**Felis catus AAK1 – AP2-associated protein kinase 1 [A0ABI7ZE85]**

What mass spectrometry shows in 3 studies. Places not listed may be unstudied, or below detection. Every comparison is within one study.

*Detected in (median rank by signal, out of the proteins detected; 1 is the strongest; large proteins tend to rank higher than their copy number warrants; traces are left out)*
skeletal muscle | rank 120 of 2100 (1 study)
brain | rank 580 of 1300 (1 study)
renal cortex | rank 1600 of 2600 (1 study)
renal medulla | rank 1600 of 2400 (1 study)